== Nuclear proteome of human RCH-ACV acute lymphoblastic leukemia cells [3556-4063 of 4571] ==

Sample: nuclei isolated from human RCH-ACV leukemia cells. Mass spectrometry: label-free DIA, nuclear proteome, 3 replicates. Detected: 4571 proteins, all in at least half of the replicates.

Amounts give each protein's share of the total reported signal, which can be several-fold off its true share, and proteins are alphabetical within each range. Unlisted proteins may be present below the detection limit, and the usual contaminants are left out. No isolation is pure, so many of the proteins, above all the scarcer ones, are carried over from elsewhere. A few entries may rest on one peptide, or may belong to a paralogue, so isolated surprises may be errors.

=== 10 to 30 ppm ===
  ACADM
  ACOT7
  ACOX1
  ACSF3
  ACTB
  AFF1
  AHCTF1
  AHCY
  AIMP2
  ANKS1B
  ANXA3
  AP3D1
  APMAP
  ARHGAP10
  ARID3B
  ARL8B
  ARR3
  ARRDC1
  ATIC
  ATP5IF1
  ATP6V1C1
  ATXN7L3
  AUTS2
  BAG4
  BAG5
  BAHCC1
  BCKDHB
  BCL9L
  BET1
  BLOC1S1
  BLOC1S3
  BORCS5
  BUB1
  C17orf75
  CAB39
  CAD
  CARF
  CBFA2T3
  CCDC43
  CCNC
  CCNDBP1
  CCNE2
  CD99
  CDK19
  CDV3
  CENPU
  CEP76
  CHD2
  CLEC11A
  CLTCL1
  COMMD4
  COMT
  CORO2B
  COX19
  CREBZF
  CTNND1
  DAAM1
  DAB2IP
  DAGLB
  DAXX
  DENND4B
  DENND6A
  DGCR8
  DGKE
  DIAPH1
  DIO1
  DIPK2A
  DNAJB6
  DNAJC15
  DNM3
  DNMT3B
  DOCK7
  DOCK9
  DOK3
  DYNC2H1
  E2F7
  E4F1
  EBNA1BP2
  EFL1
  EHBP1
  EIF2B2
  ELK3
  ELK4
  EPM2AIP1
  ERI3
  ERMP1
  ETFA
  FADS1
  FAM120B
  FAM91A1
  FBXO11
  FKBP2
  FLII
  FLOT2
  FMNL2
  FNDC3A
  FOSB
  FOXN3
  FOXO3
  G6PD
  GALNT1
  GAPVD1
  GCC2
  GCFC2
  GET4
  GK2
  GLCE
  GMIP
  GNG2
  GNL3
  GOLPH3
  GOSR2
  GPR180
  GPRIN1
  GRAMD1A
  GSPT1
  HAT1
  HEATR5B
  HECA
  HECTD3
  HELZ
  HLA-C
  HLA-G
  HPCAL1
  HPSE
  HYPK
  IGF2BP1
  IKZF4
  INTS6L
  JRK
  KAZN
  KCTD12
  KDM4C
  KEAP1
  KIF23
  KRTCAP2
  LCP2
  LMAN2L
  LMF1
  LRIF1
  LRRC8A
  LYL1
  LYPLA1
  MAEA
  MAGED1
  MAP4K1
  MAPRE2
  MARS2
  MED31
  METTL18
  METTL5
  MFSD10
  MICAL3
  MPP7
  MRPL27
  MRPL51
  MSANTD2
  MSANTD7
  MSMO1
  MSRA
  MTAP
  MTBP
  MTHFSD
  MTIF2
  MTIF3
  MYO10
  MYO1B
  MZB1
  NAT14
  NCK2
  NCOA2
  NDC1
  NDUFAF7
  NEO1
  NEU3
  NF1
  NGLY1
  NLRC5
  NMI
  NOL4L
  NUCB2
  NUP107
  NUP133
  OMA1
  PAPOLA
  PBDC1
  PDCD2
  PDF
  PEX19
  PEX6
  PHC1
  PHF2
  PHLDB1
  PIGG
  PIKFYVE
  PIMREG
  PIP4P1
  PLCB1
  PM20D2
  POLE2
  PPM1L
  PPP2CA
  PPP2R5D
  PPP3R1
  PRKCSH
  PRR36
  PRXL2A
  PSMD8
  PTGR3
  PTP4A1
  PTPDC1
  PWP2
  RAB12
  RAB20
  RAD17
  RAD51C
  RAD54B
  RALB
  RALGAPA2
  RAP1GDS1
  RBM23
  RCL1
  RCSD1
  RECQL4
  REST
  RFLNB
  RGS22
  RHOF
  RIOK1
  RIOK2
  RMC1
  RPP38
  RPS17
  RPTOR
  RRP36
  RRP8
  S100A14
  SDHB
  SECISBP2
  SERINC1
  SFMBT1
  SGO2
  SKI
  SLC1A4
  SLC25A46
  SLC29A1
  SLC2A7
  SLC30A6
  SLFN5
  SLX4IP
  SMAD1
  SMAP2
  SMARCAD1
  SNRNP48
  SNX1
  SOX11
  SP4
  SPAG7
  SRPK2
  STAT1
  STK19
  STK25
  STK38
  STOM
  STX12
  SVIP
  SYT1
  TADA1
  TAP2
  TARBP1
  TDRKH
  TEFM
  TET3
  TFB1M
  TFB2M
  TGOLN2
  THAP11
  TIGD2
  TIMM29
  TJP2
  TM7SF2
  TMEM106C
  TMEM186
  TMEM208
  TMEM68
  TNS1
  TOP3B
  TPGS1
  TPRN
  TRAF6
  TRAFD1
  TRAPPC5
  TRERF1
  TRIM26
  TRIM56
  TRMT2A
  TRPM7
  TSEN34
  TTC19
  TTC5
  TUBGCP6
  TWNK
  TXNRD1
  UBE2E3
  UBQLN2
  UBR7
  UFSP2
  UGP2
  UGT3A2
  UQCC1
  USP6NL
  VBP1
  VEZF1
  VPS33B
  VPS8
  WDFY4
  WDR26
  WDR7
  WEE1
  YJU2B
  ZBED5
  ZBTB21
  ZBTB24
  ZC3H3
  ZDHHC3
  ZFTA
  ZFYVE26
  ZKSCAN8
  ZMYM6
  ZNF335
  ZNF507
  ZNF691
  ZNF740
  ZNF768
  ZNF770
  ZNHIT6
  ZSCAN29
  ZZEF1

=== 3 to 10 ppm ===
  AASDHPPT
  ABCF3
  ACD
  ACTR1B
  ADAP1
  AFTPH
  AKAP12
  ANGEL1
  ARF4
  ARHGAP26
  ASCC1
  ATN1
  ATP6AP1
  ATP6V1D
  AUP1
  BACH1
  BAG3
  BCS1L
  BID
  BRCA2
  CACUL1
  CD19
  CD47
  CD59
  CEP43
  CHSY1
  CHTF8
  CLCN7
  COMMD10
  COMTD1
  COQ10B
  CRYZL1
  CSNK1G3
  CYP51A1
  DBF4
  DDX52
  DHTKD1
  DICER1
  DIP2C
  DOC2A
  ECHS1
  ECT2
  ERCC1
  ERCC4
  ESRRA
  FAM3A
  FAM81A
  FBH1
  FBXL6
  FEM1B
  FOSL2
  GART
  GFM1
  GLE1
  GLS
  GPAM
  GPANK1
  GPN3
  GPX4
  GRAP
  HPS5
  IMMP2L
  IQSEC1
  JRKL
  KATNB1
  KCTD1
  KIF14
  KRT8
  KTI12
  LACTB
  LDB1
  LEPROTL1
  LGALS3BP
  LGMN
  LMTK2
  LPCAT1
  LRRC1
  LRRC8D
  MACROD1
  MAN1B1
  MAP2
  MAP7D1
  MCM9
  MCRIP2
  MED29
  METTL17
  MPC2
  MPV17L2
  MRPL33
  MRPS10
  MTMR6
  NCALD
  NFX1
  NME7
  NPAT
  PEX10
  PHF11
  PIH1D1
  PISD
  PJA1
  PKP1
  PMPCA
  PMPCB
  PODXL
  POMGNT2
  PPA1
  PPAT
  PRKAR1A
  PSME3IP1
  RANBP10
  RELA
  RMI1
  RRP7A
  RTN3
  RTTN
  SASS6
  SENP5
  SENP7
  SKA1
  SLC25A25
  SLC7A6
  SNX6
  SOX12
  SPATS2
  SSBP4
  STAT3
  STIM1
  STRN3
  STXBP2
  TACC3
  TDP2
  THAP12
  THAP4
  TIMELESS
  TIMM23
  TMEM167A
  TMEM192
  TMEM69
  TOLLIP
  TTC13
  TUBA4A
  TUBB3
  UBE2G2
  UBXN1
  UGGT1
  UNC93B1
  URB2
  USP14
  USP30
  UTP3
  UTY
  VAMP2
  VANGL1
  VKORC1
  VPS26C
  VPS4A
  VPS4B
  WDR6
  WDR89
  XXYLT1
  ZBTB14
  ZC3H6
  ZHX3
  ZMYND11
  ZNF106
  ZNF184
  ZNF296
  ZNF319
  ZNF557
  ZSCAN21